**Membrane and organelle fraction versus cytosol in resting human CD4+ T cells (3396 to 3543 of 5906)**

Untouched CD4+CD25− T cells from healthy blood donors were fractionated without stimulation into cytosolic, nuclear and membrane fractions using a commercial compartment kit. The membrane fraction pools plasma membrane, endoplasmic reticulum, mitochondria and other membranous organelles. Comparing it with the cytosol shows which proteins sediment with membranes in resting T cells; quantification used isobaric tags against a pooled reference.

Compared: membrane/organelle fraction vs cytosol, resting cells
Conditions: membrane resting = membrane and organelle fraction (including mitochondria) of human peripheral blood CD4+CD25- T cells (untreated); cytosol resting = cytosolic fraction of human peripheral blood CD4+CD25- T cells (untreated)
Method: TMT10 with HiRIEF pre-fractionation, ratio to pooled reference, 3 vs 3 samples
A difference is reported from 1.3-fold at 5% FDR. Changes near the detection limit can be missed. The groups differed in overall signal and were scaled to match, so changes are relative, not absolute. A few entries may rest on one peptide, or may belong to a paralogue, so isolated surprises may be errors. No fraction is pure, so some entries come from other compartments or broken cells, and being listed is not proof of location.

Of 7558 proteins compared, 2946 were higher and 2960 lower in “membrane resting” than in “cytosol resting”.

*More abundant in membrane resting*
FXYD5 FXYD domain-containing ion transport regulator 5 — 2.5-fold, 3/3 agree, q=0.005
TFAM Transcription factor A, mitochondrial — 2.5-fold, 3/3 agree, q=0.001
GPAA1 GPI-anchor transamidase component GPAA1 — 2.5-fold, 3/3 agree, q=0.003
HDHD3 Haloacid dehalogenase-like hydrolase domain-containing protein 3 — 2.5-fold, 3/3 agree, q=0.001
BBC3 Bcl-2-binding component 3, isoforms 1/2 — 2.5-fold, 3/3 agree, q=0.006
BUD13 BUD13 homolog — 2.5-fold, 3/3 agree, q=0.005
ALCAM CD166 antigen — 2.5-fold, 3/3 agree, q=0.0009
LIME1 Lck-interacting transmembrane adapter 1 — 2.5-fold, 3/3 agree, q=0.001
TYSND1 Peroxisomal leader peptide-processing protease — 2.5-fold, 2/2 agree, q=0.006
SRSF5 Serine/arginine-rich splicing factor 5 — 2.5-fold, 3/3 agree, q=0.0007
SLC12A4 solute carrier family 12 member 4 — 2.5-fold, 3/3 agree, q=0.02
SLC2A1 Solute carrier family 2, facilitated glucose transporter member 1 — 2.5-fold, 3/3 agree, q=0.0006
CIB1 Calcium and integrin-binding protein 1 — 2.5-fold, 3/3 agree, q=0.0005
PIGA Phosphatidylinositol N-acetylglucosaminyltransferase subunit A — 2.5-fold, 2/2 agree, q=0.02
AGPAT1 1-acyl-sn-glycerol-3-phosphate acyltransferase alpha — 2.5-fold, 2/2 agree, q=0.003
ZC3H11A Zinc finger CCCH domain-containing protein 11A — 2.5-fold, 3/3 agree, q=0.001
NRM nurim (nuclear envelope membrane protein) — 2.5-fold, 3/3 agree, q=0.007
NCBP2AS2 Protein NCBP2AS2 — 2.5-fold, 2/2 agree, q=0.02
EFR3A Protein EFR3 homolog A — 2.5-fold, 3/3 agree, q=0.001
MORC3 MORC family CW-type zinc finger protein 3 — 2.5-fold, 3/3 agree, q=0.0008
SYPL1 Synaptophysin-like protein 1 — 2.5-fold, 3/3 agree, q=0.0004
B4GALT1 Beta-1,4-galactosyltransferase 1 — 2.5-fold, 3/3 agree, q=0.0008
IFT20 Intraflagellar transport protein 20 homolog — 2.5-fold, 2/2 agree, q=0.006
APOL2 Apolipoprotein L2 — 2.5-fold, 3/3 agree, q=0.003
BICRA BRD4-interacting chromatin-remodeling complex-associated protein — 2.5-fold, 3/3 agree, q=0.001
VTI1A Vesicle transport through interaction with t-SNAREs homolog 1A — 2.5-fold, 3/3 agree, q=0.002
ITGB5 Integrin beta-5 — 2.5-fold, 3/3 agree, q=0.001
STRN3 Striatin-3 — 2.5-fold, 3/3 agree, q=0.002
CDK9 Cyclin-dependent kinase 9 — 2.5-fold, 3/3 agree, q=0.002
PHF5A PHD finger-like domain-containing protein 5A — 2.5-fold, 3/3 agree, q=0.0007
NELL2 Protein kinase C-binding protein NELL2 — 2.5-fold, 3/3 agree, q=0.0004
SNRPA U1 small nuclear ribonucleoprotein A — 2.5-fold, 3/3 agree, q=0.0008
METTL17 Ribosome assembly protein METTL17, mitochondrial — 2.5-fold, 3/3 agree, q=0.006
SYNGR2 Synaptogyrin-2 — 2.5-fold, 3/3 agree, q=0.0003
COX15 Heme A synthase COX15 — 2.5-fold, 3/3 agree, q=0.0007
NKAPD1 Uncharacterized protein NKAPD1 — 2.5-fold, 3/3 agree, q=0.001
SNRPA1 U2 small nuclear ribonucleoprotein A' — 2.5-fold, 3/3 agree, q=0.0007
SF3B4 Splicing factor 3B subunit 4 — 2.5-fold, 3/3 agree, q=0.0007
EDEM1 ER degradation-enhancing alpha-mannosidase-like protein 1 — 2.5-fold, 3/3 agree, q=0.002
CELF2 CUGBP Elav-like family member 2 — 2.5-fold, 3/3 agree, q=0.001
ORAI1 Calcium release-activated calcium channel protein 1 — 2.5-fold, 3/3 agree, q=0.004
APOOL MICOS complex subunit MIC27 — 2.5-fold, 3/3 agree, q=0.0004
ZC3H18 Zinc finger CCCH domain-containing protein 18 — 2.5-fold, 3/3 agree, q=0.001
TRIM24 Transcription intermediary factor 1-alpha — 2.5-fold, 3/3 agree, q=0.0007
APOD Apolipoprotein D — 2.5-fold, 3/3 agree, q=0.02
PRORP Mitochondrial ribonuclease P catalytic subunit — 2.5-fold, 3/3 agree, q=0.0007
MTPAP Poly(A) RNA polymerase, mitochondrial — 2.4-fold, 3/3 agree, q=0.003
DHRS3 Short-chain dehydrogenase/reductase 3 — 2.4-fold, 3/3 agree, q=0.0005
SYTL3 Synaptotagmin-like protein 3 — 2.4-fold, 3/3 agree, q=0.0005
HS2ST1 Heparan sulfate 2-O-sulfotransferase 1 — 2.4-fold, 3/3 agree, q=0.001
SVIP Small VCP/p97-interacting protein — 2.4-fold, 3/3 agree, q=0.001
LAMTOR5 late endosomal/lysosomal adaptor, MAPK and MTOR activator 5 — 2.4-fold, 3/3 agree, q=0.002
CD3D T-cell surface glycoprotein CD3 delta chain — 2.4-fold, 3/3 agree, q=0.0008
LAX1 Lymphocyte transmembrane adapter 1 — 2.4-fold, 3/3 agree, q=0.002
ZNF335 Zinc finger protein 335 — 2.4-fold, 2/2 agree, q=0.007
TMEM39A Transmembrane protein 39A — 2.4-fold, 3/3 agree, q=0.007
PTPRCAP Protein tyrosine phosphatase receptor type C-associated protein — 2.4-fold, 3/3 agree, q=0.0008
KLRB1 Killer cell lectin-like receptor subfamily B member 1 — 2.4-fold, 3/3 agree, q=0.001
NEU3 Sialidase-3 — 2.4-fold, 3/3 agree, q=0.002
MRPS18A mitochondrial ribosomal protein S18A — 2.4-fold, 3/3 agree, q=0.0009
BCLAF1 Bcl-2-associated transcription factor 1 — 2.4-fold, 3/3 agree, q=0.02
TMTC3 Protein O-mannosyl-transferase TMTC3 — 2.4-fold, 2/2 agree, q=0.006
ERO1B ERO1-like protein beta — 2.4-fold, 3/3 agree, q=0.0004
IGFLR1 IGF-like family receptor 1 — 2.4-fold, 3/3 agree, q=0.003
DDX39A ATP-dependent RNA helicase DDX39A — 2.4-fold, 3/3 agree, q=0.001
DDX46 DEAD-box helicase 46 — 2.4-fold, 2/2 agree, q=0.009
RSBN1 round spermatid basic protein 1 — 2.4-fold, 3/3 agree, q=0.0006
VAMP2 vesicle associated membrane protein 2 — 2.4-fold, 3/3 agree, q=0.004
SNRNP70 U1 small nuclear ribonucleoprotein 70 kDa — 2.4-fold, 3/3 agree, q=0.002
PTPRA Receptor-type tyrosine-protein phosphatase alpha — 2.4-fold, 3/3 agree, q=0.0005
CLK1 Dual specificity protein kinase CLK1 — 2.4-fold, 3/3 agree, q=0.001
ALKBH7 Alpha-ketoglutarate-dependent dioxygenase alkB homolog 7, mitochondrial — 2.4-fold, 2/2 agree, q=0.004
ASXL2 additional sex combs like 2, transcriptional regulator — 2.4-fold, 3/3 agree, q=0.04
HTATSF1 17S U2 SnRNP complex component HTATSF1 — 2.4-fold, 3/3 agree, q=0.0005

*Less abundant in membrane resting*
PDRG1 p53 and DNA damage-regulated protein 1 — 2.2-fold, 2/2 agree, q=0.002
STAP1 Signal-transducing adaptor protein 1 — 2.2-fold, 3/3 agree, q=0.0003
GIT2 ARF GTPase-activating protein GIT2 — 2.2-fold, 3/3 agree, q=0.0002
EIF2AK4 eIF-2-alpha kinase GCN2 — 2.2-fold, 3/3 agree, q=0.0004
PSMB3 Proteasome subunit beta type-3 — 2.2-fold, 3/3 agree, q=0.0004
PPIL3 Peptidyl-prolyl cis-trans isomerase-like 3 — 2.2-fold, 3/3 agree, q=0.0004
RIPOR1 Rho family-interacting cell polarization regulator 1 — 2.2-fold, 3/3 agree, q=0.001
ZFYVE26 Zinc finger FYVE domain-containing protein 26 — 2.2-fold, 3/3 agree, q=0.0002
CUL5 Cullin-5 — 2.2-fold, 3/3 agree, q=0.0002
WDR6 WD repeat domain 6 — 2.2-fold, 3/3 agree, q=0.0004
MAST3 Microtubule-associated serine/threonine-protein kinase 3 — 2.2-fold, 3/3 agree, q=0.0005
PRKAA1 5'-AMP-activated protein kinase catalytic subunit alpha-1 — 2.2-fold, 3/3 agree, q=0.0002
GIPC1 PDZ domain-containing protein GIPC1 — 2.2-fold, 3/3 agree, q=0.0004
AP5S1 adaptor related protein complex 5 sigma 1 subunit — 2.2-fold, 3/3 agree, q=0.004
RGPD1 RANBP2-like and GRIP domain containing 1 — 2.2-fold, 3/3 agree, q=0.03
ARHGAP27 Rho GTPase activating protein 27 — 2.2-fold, 3/3 agree, q=0.001
UPF2 Regulator of nonsense transcripts 2 — 2.2-fold, 3/3 agree, q=0.0004
C15orf41 chromosome 15 open reading frame 41 — 2.2-fold, 3/3 agree, q=0.01
TBC1D2 TBC1 domain family member 2A — 2.2-fold, 3/3 agree, q=0.0004
USP13 Ubiquitin carboxyl-terminal hydrolase 13 — 2.2-fold, 3/3 agree, q=0.001
PSMD11 26S proteasome non-ATPase regulatory subunit 11 — 2.2-fold, 3/3 agree, q=0.0002
PXK PX domain containing serine/threonine kinase like — 2.2-fold, 3/3 agree, q=0.01
SEC16A Protein transport protein Sec16A — 2.2-fold, 3/3 agree, q=0.0002
DDX60L DEAD-box helicase 60-like — 2.2-fold, 3/3 agree, q=0.0002
KHK Ketohexokinase — 2.2-fold, 3/3 agree, q=0.01
GPX4 Phospholipid hydroperoxide glutathione peroxidase GPX4 — 2.2-fold, 3/3 agree, q=0.0002
CCNDBP1 Cyclin-D1-binding protein 1 — 2.2-fold, 2/2 agree, q=0.03
AP3M2 adaptor related protein complex 3 mu 2 subunit — 2.2-fold, 3/3 agree, q=0.0005
TPPP Tubulin polymerization-promoting protein — 2.2-fold, 3/3 agree, q=0.0002
PDXDC1 Pyridoxal-dependent decarboxylase domain-containing protein 1 — 2.2-fold, 3/3 agree, q=0.0002
CARM1 Histone-arginine methyltransferase CARM1 — 2.2-fold, 3/3 agree, q=0.0003
GATD1 Glutamine amidotransferase-like class 1 domain-containing protein 1 — 2.2-fold, 3/3 agree, q=0.0007
FERRY3 Ferry endosomal RAB5 effector complex subunit 3 — 2.2-fold, 3/3 agree, q=0.0007
GRB2 Growth factor receptor-bound protein 2 — 2.2-fold, 3/3 agree, q=0.0003
CKS1B CDC28 protein kinase regulatory subunit 1B — 2.2-fold, 3/3 agree, q=0.0009
BAG3 BAG family molecular chaperone regulator 3 — 2.2-fold, 3/3 agree, q=0.0002
DNAJC21 DnaJ heat shock protein family (Hsp40) member C21 — 2.2-fold, 3/3 agree, q=0.0003
TAB3 TGF-beta-activated kinase 1 and MAP3K7-binding protein 3 — 2.2-fold, 3/3 agree, q=0.0007
FNBP1 formin binding protein 1 — 2.2-fold, 3/3 agree, q=0.0002
RPL34 Large ribosomal subunit protein eL34 — 2.2-fold, 3/3 agree, q=0.0005
HUWE1 E3 ubiquitin-protein ligase HUWE1 — 2.2-fold, 3/3 agree, q=0.0002
TOMM34 Mitochondrial import receptor subunit TOM34 — 2.2-fold, 3/3 agree, q=0.0002
SKAP2 Src kinase-associated phosphoprotein 2 — 2.2-fold, 3/3 agree, q=0.0002
HSPG2 Basement membrane-specific heparan sulfate proteoglycan core protein — 2.2-fold, 2/2 agree, q=0.005
AKR7A2 Aflatoxin B1 aldehyde reductase member 2 — 2.2-fold, 3/3 agree, q=0.0003
TTI2 TELO2 interacting protein 2 — 2.2-fold, 3/3 agree, q=0.0007
IRF5 Interferon regulatory factor 5 — 2.2-fold, 2/2 agree, q=0.001
ERI3 ERI1 exoribonuclease 3 — 2.2-fold, 3/3 agree, q=0.0003
PRKCE Protein kinase C epsilon type — 2.2-fold, 3/3 agree, q=0.0007
PCBD1 Pterin-4-alpha-carbinolamine dehydratase — 2.2-fold, 3/3 agree, q=0.0003
CFAP298 Cilia- and flagella-associated protein 298 — 2.2-fold, 3/3 agree, q=0.0002
AKAP10 A-kinase anchoring protein 10 — 2.2-fold, 3/3 agree, q=0.003
SSNA1 Microtubule nucleation factor SSNA1 — 2.2-fold, 3/3 agree, q=0.0006
CDC42BPG Serine/threonine-protein kinase MRCK gamma — 2.2-fold, 2/2 agree, q=0.004
DNAAF2 Protein kintoun — 2.2-fold, 2/2 agree, q=0.003
IVNS1ABP Influenza virus NS1A-binding protein — 2.2-fold, 3/3 agree, q=0.0003
PM20D2 Xaa-Arg dipeptidase — 2.2-fold, 3/3 agree, q=0.0003
PPFIBP2 Liprin-beta-2 — 2.2-fold, 3/3 agree, q=0.0007
FLNC Filamin-C — 2.2-fold, 3/3 agree, q=0.002
PHAF1 Phagosome assembly factor 1 — 2.2-fold, 3/3 agree, q=0.003
HPS3 BLOC-2 complex member HPS3 — 2.2-fold, 3/3 agree, q=0.0002
TBC1D10C Carabin — 2.2-fold, 3/3 agree, q=0.0004
INPPL1 Phosphatidylinositol 3,4,5-trisphosphate 5-phosphatase 2 — 2.2-fold, 3/3 agree, q=0.0004
AP1G2 AP-1 complex subunit gamma-like 2 — 2.2-fold, 3/3 agree, q=0.0002
PI4KB Phosphatidylinositol 4-kinase beta — 2.2-fold, 3/3 agree, q=0.0003
ERVK3-1 endogenous retrovirus group K3 member 1 — 2.2-fold, 3/3 agree, q=0.001
PIP4K2C Phosphatidylinositol 5-phosphate 4-kinase type-2 gamma — 2.2-fold, 3/3 agree, q=0.0002
MCTS1 Malignant T-cell-amplified sequence 1 — 2.2-fold, 3/3 agree, q=0.0004
EPS15 Epidermal growth factor receptor substrate 15 — 2.2-fold, 3/3 agree, q=0.0002
TUT7 Terminal uridylyltransferase 7 — 2.2-fold, 3/3 agree, q=0.0006
CLIP2 CAP-Gly domain-containing linker protein 2 — 2.2-fold, 3/3 agree, q=0.0002
GON7 EKC/KEOPS complex subunit GON7 — 2.2-fold, 3/3 agree, q=0.0007
PDE4DIP Myomegalin — 2.2-fold, 3/3 agree, q=0.0005
PPP1R12C Protein phosphatase 1 regulatory subunit 12C — 2.2-fold, 3/3 agree, q=0.0002